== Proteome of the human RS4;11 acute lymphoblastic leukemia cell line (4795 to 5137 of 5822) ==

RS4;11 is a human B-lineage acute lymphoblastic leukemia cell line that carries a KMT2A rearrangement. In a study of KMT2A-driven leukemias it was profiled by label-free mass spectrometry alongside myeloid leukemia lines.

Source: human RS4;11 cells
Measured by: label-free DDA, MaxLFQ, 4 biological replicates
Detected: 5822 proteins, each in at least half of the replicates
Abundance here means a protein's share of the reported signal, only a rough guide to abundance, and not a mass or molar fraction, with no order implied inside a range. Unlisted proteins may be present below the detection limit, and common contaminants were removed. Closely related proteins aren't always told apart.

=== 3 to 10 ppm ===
ABI3
ABRAXAS1
ACTR6
ACYP2
AGK
AGO1
AGTRAP
AIDA
ALG13
ALG3
AMPD3
ANAPC10
ANKMY2
ANKS1A
AP1S1
APLP2
APOBR
ARB2A
ARHGAP19
ARHGAP27
ARHGAP5
ARL15
ARL8A
ARMH3
ARNT
ARRB1
ATAD5
ATG9A
ATP6V0A1
ATR
B3GAT3
B3GNT2
BCAP29
BCL7C
BEND3
BLK
BLOC1S1
BPGM
BRD9
BRF1
BRIP1
C1orf174
C1orf198
CACUL1
CASKIN2
CASP6
CASP9
CBR4
CCDC134
CCM2
CCND3
CCNDBP1
CCNL2
CCNY
CDC26
CDC37L1
CDK5RAP1
CEP192
CEP250
CEPT1
CFAP97
CHUK
CMPK2
COG8
COMMD1
COMMD8
COMTD1
COPS7A
COX8A
CPPED1
CRBN
CTU2
CYRIA
DAAM1
DAG1
DAGLB
DAPK3
DDX11
DHX35
DHX57
DIS3L
DMAC2
DNAJC1
DOT1L
DPH1
DTL
DUS2
EAF1
EDEM3
ELF2
ELP6
EP300
EPG5
EPM2AIP1
EYA3
FAM20B
FBRS
FBXO3
FBXO4
FCGR2A
FOCAD
FSAF1
FXYD5
GLDC
GMNN
GNG7
GOLM2
GORAB
GOSR2
GPR107
GRAP
GTF2H1
GTF2H4
GTF3C6
GTPBP3
GUF1
GXYLT1
HAUS5
HAUS8
HDAC7
HIGD1A
HMGCR
HMGXB4
HPS3
HSCB
HSDL1
HUS1
IGF1R
ISCA2
ITM2B
ITPK1
ITPR1
JUND
KDM1B
KDM4A
KIAA0930
KIF14
KLC4
KLF13
KMT2B
KMT2E
LAMTOR4
LENG1
LENG8
LILRB4
LRRC42
LRRC58
LRRC8C
LRRC8D
LYST
MALT1
MAP3K4
MAPK12
MBNL3
MCEE
MCU
MEAK7
MED10
MED9
METTL5
MFN1
MIEF1
MIF4GD
MILR1
MLKL
MLST8
MND1
MPDU1
MRPL22
MRPL32
MRPL35
MRPS17
MRTFA
MSRB2
MT-CO1
MTERF3
MTHFR
MTRES1
MZT1
N4BP1
NAA30
NAAA
NARF
NDRG2
NDUFAF6
NEDD4
NEMP1
NEU1
NFKBIA
NFYA
NIBAN2
NME6
NME7
NPAT
NPC1
NT5C3A
NUFIP1
ORC6
OXSM
PARP12
PBXIP1
PCCA
PCCB
PDCL
PDK3
PDSS2
PDZD8
PIK3C2A
PIK3CB
PIP4P1
PKNOX1
PLD4
PMS1
PNKD
POGK
POLR2K
POLR3F
PRKAR1B
PRKCQ
PRKD3
PRNP
PRR11
PRR12
PRXL2A
PTBP2
PTPMT1
PTTG1IP
PUS10
PUS7L
R3HCC1L
RAD1
RAI1
RALGAPA1
RAP1A
RAP2C
RBM45
RBMX2
RECQL4
RELCH
RETREG3
RGPD3
RGS19
RPAIN
RPUSD4
RRAS
RTN4IP1
RUSF1
RWDD4
SAC3D1
SDHAF2
SEPHS2
SEPTIN8
SERPINB6
SFT2D3
SGPL1
SH3BP5L
SIKE1
SKIC3
SLC19A1
SLC25A17
SLC25A20
SLC25A4
SLC25A40
SLC25A46
SLC27A2
SLC35F6
SMAD5
SMAP1
SMIM11
SMYD2
SNIP1
SNRNP27
SNTB2
SOCS2
SPATS2
SPINT1
SPRYD7
STAMBPL1
STIM2
STON1
STX16
STX6
TADA3
TAF1
TAF12
TAF5L
TAF6L
TAOK1
TDRD3
TENT4B
TESC
THEM6
TIMM10B
TLR2
TMED8
TMEM167A
TMEM63A
TMEM68
TMEM87B
TMPPE
TRIM11
TRIM32
TRMT10A
TRPT1
TRPV2
TSC22D1
TSEN34
TTC33
TUBGCP6
TYK2
TYW1/TYW1B
UBL7
UQCC1
USP28
UVRAG
UXS1
VAMP4
VGLL4
VPS35L
VRK2
VTI1A
WBP4
WDR41
WDR83
WEE1
WRAP53
WWP2
YES1
YJU2
ZBTB14
ZCCHC17
ZDHHC13
ZDHHC5
ZHX1
ZKSCAN8
ZNF184
ZNF318
ZNF579
ZNF580
ZNF609
ZNF724
ZNFX1
ZNHIT3